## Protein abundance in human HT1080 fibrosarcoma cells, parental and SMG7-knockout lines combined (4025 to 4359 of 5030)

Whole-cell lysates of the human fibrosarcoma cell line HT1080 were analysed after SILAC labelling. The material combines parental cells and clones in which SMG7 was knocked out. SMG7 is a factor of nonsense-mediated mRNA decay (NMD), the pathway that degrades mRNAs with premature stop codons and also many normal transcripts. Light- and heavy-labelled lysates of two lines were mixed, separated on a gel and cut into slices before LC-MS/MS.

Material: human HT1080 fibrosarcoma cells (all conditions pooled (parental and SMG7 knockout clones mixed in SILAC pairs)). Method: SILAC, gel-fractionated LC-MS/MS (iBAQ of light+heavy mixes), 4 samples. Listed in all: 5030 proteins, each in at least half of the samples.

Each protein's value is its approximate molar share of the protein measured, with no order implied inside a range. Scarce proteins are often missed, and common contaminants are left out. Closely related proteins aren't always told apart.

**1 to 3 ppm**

| symbol | description |
| --- | --- |
| ABCB6 | ATP-binding cassette sub-family B member 6 |
| ABCC1 | Multidrug resistance-associated protein 1 |
| ACAD11 | Acyl-CoA dehydrogenase family member 11 |
| ACSF3 | Malonate--CoA ligase ACSF3, mitochondrial |
| ADAM10 | Disintegrin and metalloproteinase domain-containing protein 10 |
| ADAM9 | Disintegrin and metalloproteinase domain-containing protein 9 |
| ADD2 | Beta-adducin |
| ADGRE5 | Adhesion G protein-coupled receptor E5 |
| AKAP17A | A-kinase anchor protein 17A |
| AKTIP | AKT-interacting protein |
| ALG2 | Alpha-1,3/1,6-mannosyltransferase ALG2 |
| ALKBH4 | Alpha-ketoglutarate-dependent dioxygenase alkB homolog 4 |
| AMD1 | S-adenosylmethionine decarboxylase proenzyme |
| AMPD3 | AMP deaminase 3 |
| ANKRD17/ANKHD1 | Ankyrin repeat domain-containing protein 17 |
| ANLN | Anillin |
| ARG1 | Arginase-1 |
| ARHGAP17 | Rho GTPase-activating protein 17 |
| ARL15 | ADP-ribosylation factor-like protein 15 |
| ARL6IP6 | ADP-ribosylation factor-like protein 6-interacting protein 6 |
| ARMC8 | Armadillo repeat-containing protein 8 |
| ATAD3B | ATPase family AAA domain-containing protein 3B |
| ATG13 | Autophagy-related protein 13 |
| ATM | Serine-protein kinase ATM |
| AVL9 | Late secretory pathway protein AVL9 homolog |
| BAG1 | BAG family molecular chaperone regulator 1 |
| BCAR1 | Breast cancer anti-estrogen resistance protein 1 |
| BCKDHA | 2-oxoisovalerate dehydrogenase subunit alpha, mitochondrial |
| BDH1 | D-beta-hydroxybutyrate dehydrogenase, mitochondrial |
| BIRC5 | Baculoviral IAP repeat-containing protein 5 |
| BIRC6 | Dual E2 ubiquitin-conjugating enzyme/E3 ubiquitin-protein ligase BIRC6 |
| BNIP2/ATCAY | BCL2/adenovirus E1B 19 kDa protein-interacting protein 2 |
| BORCS5 | BLOC-1-related complex subunit 5 |
| BPGM | Bisphosphoglycerate mutase |
| BRD2 | Bromodomain-containing protein 2 |
| C3orf38 | Uncharacterized protein C3orf38 |
| CALHM5 | Calcium homeostasis modulator protein 5 |
| CAMK4 | Calcium/calmodulin-dependent protein kinase type IV |
| CAPN5 | Calpain-5 |
| CASC3 | Protein CASC3 |
| CASP4/CASP5 | Caspase-4 |
| CASP8 | Caspase-8 |
| CASTOR1 | Cytosolic arginine sensor for mTORC1 subunit 1 |
| CBR4 | 3-oxoacyl-[acyl-carrier-protein] reductase |
| CCDC90B | Coiled-coil domain-containing protein 90B, mitochondrial |
| CCN1 | CCN family member 1 |
| CCNL1 | Cyclin-L1 |
| CDC27 | Cell division cycle protein 27 homolog |
| CDC42BPA | Serine/threonine-protein kinase MRCK alpha |
| CDS2 | Phosphatidate cytidylyltransferase 2 |
| CHKB | Choline/ethanolamine kinase |
| CHM | Rab proteins geranylgeranyltransferase component A 1 |
| CHTF18 | Chromosome transmission fidelity protein 18 homolog |
| CHURC1 | Protein Churchill |
| CLCN7 | H(+)/Cl(-) exchange transporter 7 |
| COG2 | Conserved oligomeric Golgi complex subunit 2 |
| COG3 | Conserved oligomeric Golgi complex subunit 3 |
| COQ5 | 2-methoxy-6-polyprenyl-1,4-benzoquinol methylase, mitochondrial |
| COX15 | Heme A synthase COX15 |
| CPNE2 | Copine-2 |
| CRADD | Death domain-containing protein CRADD |
| CROT | Peroxisomal carnitine O-octanoyltransferase |
| CSNK1D | Casein kinase I isoform delta |
| CTDSP1 | Carboxy-terminal domain RNA polymerase II polypeptide A small phosphatase 1 |
| CTNNA2 | Catenin alpha-2 |
| CTTNBP2NL | CTTNBP2 N-terminal-like protein |
| CTU1 | Cytoplasmic tRNA 2-thiolation protein 1 |
| CYRIA | CYFIP-related Rac1 interactor A |
| DAG1 | Dystroglycan 1 |
| DBT | Lipoamide acyltransferase component of branched-chain alpha-keto acid dehydrogenase complex, mitochondrial |
| DCAF8 | DDB1- and CUL4-associated factor 8 |
| DDAH2 | Putative hydrolase DDAH2 |
| DDX10 | Probable ATP-dependent RNA helicase DDX10 |
| DDX41 | Probable ATP-dependent RNA helicase DDX41 |
| DGUOK | Deoxyguanosine kinase, mitochondrial |
| DHODH | Dihydroorotate dehydrogenase (quinone), mitochondrial |
| DHRS7B | Dehydrogenase/reductase SDR family member 7B |
| DHRSX | Polyprenol dehydrogenase |
| DHX16 | Pre-mRNA-splicing factor ATP-dependent RNA helicase DHX16 |
| DHX57 | Putative ATP-dependent RNA helicase DHX57 |
| DIAPH3 | Protein diaphanous homolog 3 |
| DNAJB2 | DnaJ homolog subfamily B member 2 |
| DNAJC1 | DnaJ homolog subfamily C member 1 |
| DNAJC21 | DnaJ homolog subfamily C member 21 |
| DOCK5 | Dedicator of cytokinesis protein 5 |
| DOLPP1 | Dolichyldiphosphatase 1 |
| DPH1 | 2-(3-amino-3-carboxypropyl)histidine synthase subunit 1 |
| EIF4G3 | Eukaryotic translation initiation factor 4 gamma 3 |
| EML3 | Echinoderm microtubule-associated protein-like 3 |
| ENDOG | Endonuclease G, mitochondrial |
| EPG5 | Ectopic P granules protein 5 homolog |
| EPHB2 | Ephrin type-B receptor 2 |
| EPS15L1 | Epidermal growth factor receptor substrate 15-like 1 |
| EPS8 | Epidermal growth factor receptor kinase substrate 8 |
| ERCC3 | General transcription and DNA repair factor IIH helicase/translocase subunit XPB |
| ERMP1 | Endoplasmic reticulum metallopeptidase 1 |
| ESF1 | ESF1 homolog |
| EXTL2 | Exostosin-like 2 |
| FAM20B | Glycosaminoglycan xylosylkinase |
| FAM234A | Protein FAM234A |
| FANCI | Fanconi anemia group I protein |
| FDX2 | Ferredoxin-2, mitochondrial |
| FHIP2A | FHF complex subunit HOOK interacting protein 2A |
| FHOD3 | FH1/FH2 domain-containing protein 3 |
| FKBP5 | Peptidyl-prolyl cis-trans isomerase FKBP5 |
| FLAD1 | FAD synthase |
| FMNL3 | Formin-like protein 3 |
| FOXRED1 | FAD-dependent oxidoreductase domain-containing protein 1 |
| FPGS | Folylpolyglutamate synthase, mitochondrial |
| FSD1 | Fibronectin type III and SPRY domain-containing protein 1 |
| GALNT1 | Polypeptide N-acetylgalactosaminyltransferase 1 |
| GALNT10 | Polypeptide N-acetylgalactosaminyltransferase 10 |
| GGA1 | ADP-ribosylation factor-binding protein GGA1 |
| GGA2 | ADP-ribosylation factor-binding protein GGA2 |
| GNAI1 | Guanine nucleotide-binding protein G(i) subunit alpha-1 |
| GNAQ | Guanine nucleotide-binding protein G(q) subunit alpha |
| GOLGB1 | Golgin subfamily B member 1 |
| GPAA1 | GPI-anchor transamidase component GPAA1 |
| GSTT2B/GSTT2/GSTT1 | Glutathione S-transferase theta-2B |
| GTF2H1 | General transcription factor IIH subunit 1 |
| GTF2H3 | General transcription factor IIH subunit 3 |
| GTF3C1 | General transcription factor 3C polypeptide 1 |
| GTF3C3 | General transcription factor 3C polypeptide 3 |
| GTPBP10 | GTP-binding protein 10 |
| HACD2 | Very-long-chain (3R)-3-hydroxyacyl-CoA dehydratase 2 |
| HAUS1 | HAUS augmin-like complex subunit 1 |
| HEMK2 | Methyltransferase HEMK2 |
| HIF1AN | Hypoxia-inducible factor 1-alpha inhibitor |
| HIRIP3 | HIRA-interacting protein 3 |
| HMCES | Abasic site processing protein HMCES |
| HMG20A | High mobility group protein 20A |
| HMMR | Hyaluronan mediated motility receptor |
| HTATSF1 | 17S U2 SnRNP complex component HTATSF1 |
| IDH2 | Isocitrate dehydrogenase [NADP], mitochondrial |
| IFRD2 | Interferon-related developmental regulator 2 |
| INPP1 | Inositol polyphosphate 1-phosphatase |
| INTS10 | Integrator complex subunit 10 |
| INTS5 | Integrator complex subunit 5 |
| IPO11 | Importin-11 |
| IRAK1 | Interleukin-1 receptor-associated kinase 1 |
| ITPRID2 | Protein ITPRID2 |
| ITPRIP | Inositol 1,4,5-trisphosphate receptor-interacting protein |
| JUP | Junction plakoglobin |
| KANK2 | KN motif and ankyrin repeat domain-containing protein 2 |
| KDM2A | Lysine-specific demethylase 2A |
| KLHDC4 | Kelch domain-containing protein 4 |
| KRT19 | Keratin, type I cytoskeletal 19 |
| LCLAT1 | Lysocardiolipin acyltransferase 1 |
| LDLR | Low-density lipoprotein receptor |
| LIG3 | DNA ligase 3 |
| LRP1 | Prolow-density lipoprotein receptor-related protein 1 |
| LRRC8A | Volume-regulated anion channel subunit LRRC8A |
| LRRFIP2 | Leucine-rich repeat flightless-interacting protein 2 |
| LRSAM1 | E3 ubiquitin-protein ligase LRSAM1 |
| LUZP1 | Leucine zipper protein 1 |
| LYSMD1 | LysM and putative peptidoglycan-binding domain-containing protein 1 |
| MAD1L1 | Mitotic spindle assembly checkpoint protein MAD1 |
| MANBA | Beta-mannosidase |
| MAP3K7 | Mitogen-activated protein kinase kinase kinase 7 |
| MAPK9/MAPK10 | Mitogen-activated protein kinase 9 |
| MARK2 | Serine/threonine-protein kinase MARK2 |
| MCAT | Malonyl-CoA-acyl carrier protein transacylase, mitochondrial |
| MECP2 | Methyl-CpG-binding protein 2 |
| MED16 | Mediator of RNA polymerase II transcription subunit 16 |
| MED17 | Mediator of RNA polymerase II transcription subunit 17 |
| MGAT4B | Alpha-1,3-mannosyl-glycoprotein 4-beta-N-acetylglucosaminyltransferase B |
| MICAL1 | [F-actin]-monooxygenase MICAL1 |
| MICALL1 | MICAL-like protein 1 |
| MIPEP | Mitochondrial intermediate peptidase |
| MOSPD2 | Motile sperm domain-containing protein 2 |
| MPZL1 | Myelin protein zero-like protein 1 |
| MRPL35 | Large ribosomal subunit protein bL35m |
| MTMR2 | Phosphatidylinositol-3,5-bisphosphate 3-phosphatase MTMR2 |
| MTOR | Serine/threonine-protein kinase mTOR |
| NABP1/NABP2 | SOSS complex subunit B2 |
| NADSYN1 | Glutamine-dependent NAD(+) synthetase |
| NARS2 | Asparaginyl-tRNA synthetase |
| NAT1 | Arylamine N-acetyltransferase 1 |
| NBEAL2 | Neurobeachin-like protein 2 |
| NCAPD3 | Condensin-2 complex subunit D3 |
| NCK2 | Cytoplasmic protein NCK2 |
| NDC1 | Nucleoporin NDC1 |
| NF2 | Merlin |
| NFKBIB | NF-kappa-B inhibitor beta |
| NKIRAS2 | NF-kappa-B inhibitor-interacting Ras-like protein 2 |
| NMT2 | Glycylpeptide N-tetradecanoyltransferase 2 |
| NNT | NAD(P) transhydrogenase, mitochondrial |
| NRGN | Neurogranin |
| NUDT8 | Mitochondrial coenzyme A diphosphatase NUDT8 |
| OS9 | Protein OS-9 |
| OXCT1 | Succinyl-CoA:3-ketoacid coenzyme A transferase 1, mitochondrial |
| OXSM | 3-oxoacyl-[acyl-carrier-protein] synthase, mitochondrial |
| PANK4 | 4'-phosphopantetheine phosphatase |
| PATL1 | Protein PAT1 homolog 1 |
| PCBD2 | Pterin-4-alpha-carbinolamine dehydratase 2 |
| PCCB | Propionyl-CoA carboxylase beta chain, mitochondrial |
| PCM1 | Pericentriolar material 1 protein |
| PDCD2 | Programmed cell death protein 2 |
| PDLIM2 | PDZ and LIM domain protein 2 |
| PDXP | Chronophin |
| PEX19 | Peroxisomal biogenesis factor 19 |
| PGM2L1 | Glucose 1,6-bisphosphate synthase |
| PHACTR4 | Phosphatase and actin regulator 4 |
| PHLDB2 | Pleckstrin homology-like domain family B member 2 |
| PIK3C3 | Phosphatidylinositol 3-kinase catalytic subunit type 3 |
| PIK3CA | Phosphatidylinositol 4,5-bisphosphate 3-kinase catalytic subunit alpha isoform |
| PIP4K2B | Phosphatidylinositol 5-phosphate 4-kinase type-2 beta |
| PKN1 | Serine/threonine-protein kinase N1 |
| PLEKHA2 | Pleckstrin homology domain-containing family A member 2 |
| PLPP2 | Phospholipid phosphatase 2 |
| PLPP6 | Polyisoprenoid diphosphate/phosphate phosphohydrolase PLPP6 |
| PNPLA4 | Patatin-like phospholipase domain-containing protein 4 |
| POLB | DNA polymerase beta |
| POMP | Proteasome maturation protein |
| PPHLN1 | Periphilin-1 |
| PPIL2 | RING-type E3 ubiquitin-protein ligase PPIL2 |
| PPIP5K2 | Inositol hexakisphosphate and diphosphoinositol-pentakisphosphate kinase 2 |
| PPWD1 | Peptidylprolyl isomerase domain and WD repeat-containing protein 1 |
| PRKAB1 | 5'-AMP-activated protein kinase subunit beta-1 |
| PRP4K | Serine/threonine-protein kinase PRP4 homolog |
| PRXL2C | Peroxiredoxin-like 2C |
| PTDSS2 | Phosphatidylserine synthase 2 |
| PTPMT1 | Phosphatidylglycerophosphatase and protein-tyrosine phosphatase 1 |
| PTPN14 | Tyrosine-protein phosphatase non-receptor type 14 |
| PTPRK | Receptor-type tyrosine-protein phosphatase kappa |
| PXMP4 | Peroxisomal membrane protein 4 |
| QRSL1 | Glutamyl-tRNA(Gln) amidotransferase subunit A, mitochondrial |
| RAB33B/RAB33A | Ras-related protein Rab-33B |
| RAB6B | Ras-related protein Rab-6B |
| RALGAPA2 | Ral GTPase-activating protein subunit alpha-2 |
| RAMAC | RNA guanine-N7 methyltransferase activating subunit |
| RANBP6 | Ran-binding protein 6 |
| RBCK1 | RanBP-type and C3HC4-type zinc finger-containing protein 1 |
| RBFOX2/RBFOX1 | RNA binding protein fox-1 homolog 2 |
| RBM7 | RNA-binding protein 7 |
| RCC1L | RCC1-like G exchanging factor-like protein |
| REPIN1 | DNA-binding protein REPIN1 |
| RFT1 | Man(5)GlcNAc(2)-PP-dolichol translocation protein RFT1 |
| RFXANK | DNA-binding protein RFXANK |
| RILPL1 | RILP-like protein 1 |
| RMC1 | Regulator of MON1-CCZ1 complex |
| RND3 | Rho-related GTP-binding protein RhoE |
| RNF20 | E3 ubiquitin-protein ligase BRE1A |
| RNF214 | RING finger protein 214 |
| ROCK1 | Rho-associated protein kinase 1 |
| ROCK2 | Rho-associated protein kinase 2 |
| RPAP1 | RNA polymerase II-associated protein 1 |
| RSF1 | Remodeling and spacing factor 1 |
| SAAL1 | Protein SAAL1 |
| SDE2 | Splicing regulator SDE2 |
| SEC22A | Vesicle-trafficking protein SEC22a |
| SELENOS | Selenoprotein S |
| SERINC1 | Serine incorporator 1 |
| SFT2D3 | Vesicle transport protein SFT2C |
| SGF29 | SAGA-associated factor 29 |
| SH3BP5L | SH3 domain-binding protein 5-like |
| SHCBP1 | SHC SH2 domain-binding protein 1 |
| SHMT1 | Serine hydroxymethyltransferase, cytosolic |
| SIL1 | Nucleotide exchange factor SIL1 |
| SIN3A | Paired amphipathic helix protein Sin3a |
| SLC25A15 | Mitochondrial ornithine transporter 1 |
| SLC25A40 | Mitochondrial glutathione transporter SLC25A40 |
| SLC27A1 | Long-chain fatty acid transport protein 1 |
| SLC30A1 | Proton-coupled zinc antiporter SLC30A1 |
| SLC35F2 | Solute carrier family 35 member F2 |
| SLC4A1AP | Kanadaptin |
| SLC67A1 | Solute carrier family 67 member A1 |
| SLC7A11 | Cystine/glutamate transporter |
| SMARCA2 | SWI/SNF-related matrix-associated actin-dependent regulator of chromatin subfamily A member 2 |
| SMYD3 | Histone-lysine N-methyltransferase SMYD3 |
| SON | Protein SON |
| SPRY4 | Protein sprouty homolog 4 |
| SRCAP | Helicase SRCAP |
| SRGAP1 | SLIT-ROBO Rho GTPase-activating protein 1 |
| STK10 | Serine/threonine-protein kinase 10 |
| STK4 | Serine/threonine-protein kinase 4 |
| STRIP1/STRIP2 | Striatin-interacting protein 1 |
| SUN1 | SUN domain-containing protein 1 |
| SUPV3L1 | ATP-dependent RNA helicase SUPV3L1, mitochondrial |
| SVIP | Small VCP/p97-interacting protein |
| SYNJ1 | Synaptojanin-1 |
| TAOK3 | Serine/threonine-protein kinase TAO3 |
| TAP1 | Antigen peptide transporter 1 |
| TARBP2 | RISC-loading complex subunit TARBP2 |
| TBC1D9B | TBC1 domain family member 9B |
| TBCC | Tubulin-specific chaperone C |
| TCIRG1 | V-type proton ATPase 116 kDa subunit a 3 |
| TFDP1 | Transcription factor Dp-1 |
| TGFBRAP1 | Transforming growth factor-beta receptor-associated protein 1 |
| TIMP1 | Metalloproteinase inhibitor 1 |
| TK2 | Thymidine kinase 2, mitochondrial |
| TLCD1 | TLC domain-containing protein 1 |
| TLE5 | TLE family member 5 |
| TMEM126B | Complex I assembly factor TMEM126B, mitochondrial |
| TMEM147 | BOS complex subunit TMEM147 |
| TMEM209 | Transmembrane protein 209 |
| TMEM38B | Trimeric intracellular cation channel type B |
| TMEM65 | Transmembrane protein 65 |
| TMUB2 | Transmembrane and ubiquitin-like domain-containing protein 2 |
| TOR2A | Torsin-2A |
| TRAF2 | TNF receptor-associated factor 2 |
| TRAM1 | Translocating chain-associated membrane protein 1 |
| TRAPPC12 | Trafficking protein particle complex subunit 12 |
| TRIM27 | Zinc finger protein RFP |
| TRIM33 | E3 ubiquitin-protein ligase TRIM33 |
| TRIP11 | Thyroid receptor-interacting protein 11 |
| TRMT5 | tRNA (guanine(37)-N(1))-methyltransferase |
| TSC2 | Tuberin |
| TSC22D2 | TSC22 domain family protein 2 |
| TSC22D4 | TSC22 domain family protein 4 |
| TSR2 | Pre-rRNA-processing protein TSR2 homolog |
| TUT1 | Speckle targeted PIP5K1A-regulated poly(A) polymerase |
| UBE4B | Ubiquitin conjugation factor E4 B |
| UBR5 | E3 ubiquitin-protein ligase UBR5 |
| UPP1 | Uridine phosphorylase 1 |
| URB2 | Unhealthy ribosome biogenesis protein 2 homolog |
| URI1 | Unconventional prefoldin RPB5 interactor 1 |
| USP19 | Ubiquitin carboxyl-terminal hydrolase 19 |
| UTP23 | rRNA-processing protein UTP23 homolog |
| VAMP4 | Vesicle-associated membrane protein 4 |
| VHL | von Hippel-Lindau disease tumor suppressor |
| VPS26B | Vacuolar protein sorting-associated protein 26B |
| WDR41 | WD repeat-containing protein 41 |
| WDR48 | WD repeat-containing protein 48 |
| WLS | Protein wntless homolog |
| WRNIP1 | ATPase WRNIP1 |
| XAB2 | Pre-mRNA-splicing factor SYF1 |
| XRN1 | 5'-3' exoribonuclease 1 |
| YLPM1 | YLP motif-containing protein 1 |
| ZC3H11A | Zinc finger CCCH domain-containing protein 11A |
| ZCCHC9 | Zinc finger CCHC domain-containing protein 9 |
| ZFP36L1/ZFP36L2 | mRNA decay activator protein ZFP36L1 |
| ZGPAT | Zinc finger CCCH-type with G patch domain-containing protein |
| ZNFX1 | NFX1-type zinc finger-containing protein 1 |
| ZZEF1 | Zinc finger ZZ-type and EF-hand domain-containing protein 1 |